# Homo sapiens SSNA1 Microtubule nucleation factor SSNA1 (entries 1 to 154 of 308)

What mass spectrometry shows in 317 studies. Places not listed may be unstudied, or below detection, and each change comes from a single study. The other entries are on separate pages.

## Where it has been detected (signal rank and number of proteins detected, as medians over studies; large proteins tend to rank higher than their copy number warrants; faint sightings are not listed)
- trophectoderm-like cells — #1400 of 8600 (1 study)
- DAOY cells — #1400 of 7000 (1 study)
- OCI-AML3 cells — #960 of 2900 (1 study)
- semen — #760 of 1800 (1 study)
- OCI-AML2 cells — #990 of 2700 (1 study)
- sperm — #1100 of 3300 (8 studies, middle half 850 to 1500)
- HCC1937 cells — #1300 of 4100 (1 study)
- T-ALL cells — #1700 of 7500 (1 study)
- QBI-293 cells — #1700 of 7000 (1 study)
- lymphoma cell lines — #2100 of 9100 (1 study)
- HEK293A cells — #1400 of 4400 (1 study)
- HL-60 cells — #1700 of 5400 (3 studies, 740 to 3200)
- JJN-3 cells — #2100 of 8400 (1 study)
- THP-1 macrophages (Homo sapiens with Vaccinia virus) — #1900 of 7200 (1 study)
- Kasumi-1 cells — #1600 of 4300 (2 studies, 920 to 2300)
- blastocyst — #1900 of 5800 (1 study)
- 2-cell embryo — #2000 of 6100 (1 study)
- testis — #2000 of 5700 (1 study)
- RKO cells — #2300 of 7000 (3 studies, 2300 to 4800)
- AMO-1 cells — #1400 of 2600 (1 study)
- diffuse intrinsic pontine glioma cells — #1500 of 2600 (1 study)
- leukemic stem/progenitor cells — #2600 of 7800 (1 study)
- MAST109 cells — #2700 of 8700 (1 study)
- SK-N-BE(2)-C cells — #2000 of 4700 (1 study)
- Mast97 cells — #2800 of 8700 (1 study)
- double-positive cells — #2200 of 5800 (1 study)
- ALL-SIL cells — #1700 of 3300 (1 study)
- LM3 cells — #2200 of 5300 (1 study)
- SNU-C5 cells (Homo sapiens with Escherichia coli) — #2900 of 9100 (1 study)
- bronchoalveolar lavage fluid — #2100 of 4600 (1 study)
- Flp-In 293 cells — #2700 of 7700 (1 study)
- Panc 10.05 cells — #2300 of 5500 (1 study)
- MM.1S cells — #2400 of 6100 (6 studies, 1600 to 4600)
- SNU-C5 cells — #2800 of 8000 (1 study)
- NCI-H929 cells — #2900 of 8500 (1 study)
- HEK293 cells — #2700 of 7100 (22 studies, middle half 1700 to 4400)
- MOLM-13 cells — #2600 of 6600 (2 studies, 670 to 4600)
- Huh7 cells (Homo sapiens with Severe acute respiratory syndrome coronavirus 2) — #2100 of 4200 (1 study)
- HPAC cells — #2600 of 6100 (1 study)
- RPMI-8226 cells — #2600 of 6200 (2 studies, 2500 to 2800)
- SEM cells — #3000 of 8100 (1 study)
- BT-20 cells — #2100 of 4000 (1 study)
- luminal progenitor cells — #2600 of 5800 (1 study)
- mobilized peripheral blood CD34+ cells — #3100 of 8300 (1 study)
- cancer cell lines — #2900 of 7300 (1 study)
- Huh-7 Lunet cells — #1800 of 2700 (1 study)
- T cells — #2200 of 4200 (2 studies, 1900 to 2600)
- colon organoids — #2900 of 6800 (1 study)
- RC-K8 cells — #3100 of 7800 (1 study)
- BeWo b30 cells — #2300 of 4000 (1 study)
- Huh7 xenograft tumor (Homo sapiens with Mus musculus) — #2400 of 4400 (1 study)
- neurons — #2700 of 5800 (1 study)
- H9 embryonic stem cells — #2400 of 4600 (1 study)
- HAP1 cells — #3000 of 7100 (5 studies, 2700 to 5300)
- HEK293T cells — #2800 of 6200 (23 studies, middle half 2100 to 3600)
- A375 cells — #2900 of 6500 (4 studies, 2000 to 4900)
- THP-1 macrophages — #2700 of 5500 (4 studies, 1700 to 3100)
- MD55A3 cells — #3300 of 7700 (1 study)
- MOLT-4 cells — #2800 of 5600 (2 studies, 1900 to 3700)
- HMy2.C1R cells — #3300 of 7700 (1 study)
- A549 cells (Homo sapiens with Severe acute respiratory syndrome coronavirus 2) — #2900 of 6000 (2 studies, 1900 to 3900)
- MCF7 cells — #2800 of 5600 (8 studies, middle half 2600 to 4400)
- KARPAS-45 cells — #2200 of 3400 (1 study)
- embryoid bodies — #3200 of 7200 (1 study)
- NCI-H1650 cells — #2200 of 3300 (1 study)
- vertebra — #2900 of 5700 (1 study)
- induced pluripotent stem cells — #3400 of 7800 (8 studies, middle half 2700 to 3700)
- PNT1A cells — #2800 of 5300 (1 study)
- foreskin fibroblasts — #3300 of 7200 (1 study)
- LNCaP cells — #3700 of 8800 (1 study)
- bone marrow plasma cells — #2600 of 4400 (2 studies, 1500 to 3600)
- neural progenitor cells — #3200 of 6500 (2 studies, 1500 to 4900)
- HaCaT cells (Homo sapiens with Human alphaherpesvirus 1) — #3000 of 5800 (1 study)
- ABC-1 cells — #2300 of 3300 (1 study)
- stem cell-derived cerebral organoids — #3000 of 5600 (1 study)
- dental pulp stem cells — #2600 of 4400 (1 study)
- T-REx-293 cells — #3400 of 7100 (2 studies, 3300 to 3400)
- A431 cells — #3200 of 6200 (2 studies, 3000 to 3400)
- K029A cells — #3200 of 6300 (1 study)
- 22Rv1 cells — #3100 of 6000 (3 studies, 1800 to 3600)
- Huh7 cells — #4000 of 9800 (3 studies, 1900 to 6600)
- activated CD4+ T cells — #2400 of 3400 (1 study)
- Jurkat cells — #3300 of 6500 (9 studies, middle half 2000 to 3700)
- iPSC-derived cardiomyocyte differentiation culture — #2700 of 4400 (1 study)
- SH-SY5Y cells — #3900 of 8700 (5 studies, 2700 to 5900)
- AsPC-1 cells — #3400 of 6700 (1 study)
- THP-1 cells — #2900 of 4800 (8 studies, middle half 2400 to 3000)
- LNCaP AI cells — #3400 of 6700 (1 study)
- K562 cells — #3500 of 7100 (9 studies, middle half 3000 to 5300)
- hTERT RPE-1 cells — #3700 of 7800 (2 studies, 2900 to 4400)
- MDA-MB-415 cells — #2700 of 4000 (1 study)
- U2OS cells — #3600 of 7100 (4 studies, 3200 to 6500)
- IGROV1 cells — #3100 of 5200 (1 study)
- PANC-1 cells — #3900 of 8200 (2 studies, 3300 to 4500)
- A549-ACE2 cells — #3000 of 4700 (2 studies, 2900 to 3000)
- A549-ACE2 cells (Homo sapiens with Severe acute respiratory syndrome coronavirus 2) — #3000 of 5000 (2 studies)
- dermal microvascular endothelial cells — #3500 of 6500 (1 study)
- CD4+CCR6+ T cells — #3100 of 5000 (1 study)
- germinal vesicle oocytes — #3400 of 6000 (1 study)
- U937 cells — #3100 of 4900 (5 studies, 1500 to 3300)
- U1 cells (Homo sapiens with Human immunodeficiency virus 1) — #3500 of 6400 (1 study)
- telencephalic organoids — #3400 of 5900 (1 study)
- A549 cells — #3800 of 7300 (9 studies, middle half 3600 to 4400)
- SW620 cells — #3700 of 7200 (1 study)
- HEK293 Flp-In cells — #4100 of 8400 (1 study)
- A549-ACE2 cells (Homo sapiens with Severe acute respiratory syndrome-related coronavirus) — #3100 of 4800 (1 study)
- A549 cells (Homo sapiens with Simian adenovirus Y25 with Severe acute respiratory syndrome coronavirus 2) — #3600 of 6400 (1 study)
- HT-1080 cells — #4300 of 8900 (1 study)
- HaCaT cells — #4000 of 7700 (2 studies, 2900 to 5000)
- GP2d cells — #3600 of 6200 (1 study)
- AC16 cells — #3700 of 6500 (2 studies, 3200 to 4200)
- LM2 cells — #3900 of 7100 (1 study)
- Caco-2 cells (Homo sapiens with Severe acute respiratory syndrome coronavirus 2) — #3300 of 4900 (1 study)
- MCF7 and T47D cells — #4000 of 7400 (1 study)
- SW1463 cells — #4300 of 8600 (1 study)
- microglia — #4000 of 7200 (1 study)
- KCNR cells — #4400 of 8700 (1 study)
- T2 cells — #3200 of 4700 (1 study)
- cholangiocytes — #4100 of 7500 (1 study)
- NT2-D1 cells — #3300 of 4800 (1 study)
- SW480 cells — #4400 of 8500 (3 studies, 1800 to 6000)
- THP-1 cells (Homo sapiens with Semliki Forest virus) — #3300 of 4900 (1 study)
- MCF10A cells — #4400 of 8400 (2 studies, 4100 to 4600)
- skin organoid epidermis — #4000 of 7100 (1 study)
- 1BR3-hTERT cells — #4100 of 7400 (1 study)
- colorectal cancer organoids — #3800 of 6200 (1 study)
- HFFF-TERT fibroblasts (Homo sapiens with human cytomegalovirus) — #4100 of 7300 (1 study)
- iPSC-derived microglia — #3900 of 6500 (1 study)
- prostate cancer cells — #4800 of 9600 (1 study)
- BJ-5ta cells — #3900 of 6400 (1 study)
- VCaP cells — #3900 of 6300 (2 studies, 3700 to 4100)
- HT-29 cells — #4700 of 9100 (3 studies, 3800 to 6000)
- HepG2 cells — #4200 of 7300 (1 study)
- HCT116 cells — #3900 of 6300 (12 studies, middle half 3000 to 4800)
- umbilical vein endothelial cells — #4000 of 6500 (1 study)
- embryonic stem cells — #4800 of 9000 (3 studies, 2000 to 6200)
- MV4-11 cells — #4100 of 6700 (3 studies, 520 to 4700)
- fibroblasts (Homo sapiens with human cytomegalovirus) — #4100 of 6600 (1 study)
- endothelial colony forming cells — #4600 of 8300 (1 study)
- iPSC-derived astrocytes (Homo sapiens with JC polyomavirus) — #4400 of 7600 (1 study)
- Ramos cells — #4100 of 6600 (1 study)
- NCI-H1568 cells — #4300 of 7200 (1 study)
- HFFF-TERT fibroblasts — #4200 of 6900 (2 studies, 3800 to 4600)
- differentiated neural progenitor cells — #4000 of 5900 (1 study)
- peripheral blood mononuclear cells — #3800 of 5500 (2 studies, 3500 to 4100)
- NALM-6 cells — #4600 of 8100 (1 study)
- PLB-985 cells — #4000 of 5900 (1 study)
- Ewing sarcoma cells — #4400 of 7300 (1 study)
- OPM-2 cells — #4700 of 8100 (1 study)
- SD-1 cells — #3900 of 5700 (1 study)
- AML cells — #3900 of 5700 (1 study)
- brain endothelial cells — #4800 of 8500 (1 study)
- iPSC-derived retinal pigment epithelium — #4500 of 7600 (1 study)
- BT-474 cells — #4700 of 8000 (2 studies, 3600 to 5800)